Title: Xenopus laevis adh5.L (S-(hydroxymethyl)glutathione dehydrogenase)

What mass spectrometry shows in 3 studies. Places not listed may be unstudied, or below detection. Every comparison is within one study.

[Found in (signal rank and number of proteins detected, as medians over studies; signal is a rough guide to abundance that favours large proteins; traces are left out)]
- oocytes; rank 280 of 5100 (1 study)
- animal cap blastomeres; rank 510 of 740 (1 study)

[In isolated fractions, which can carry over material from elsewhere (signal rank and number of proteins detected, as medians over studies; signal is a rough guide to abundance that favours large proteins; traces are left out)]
- D11 blastomere, aspirated subcellular portion; rank 280 of 1200 (1 study)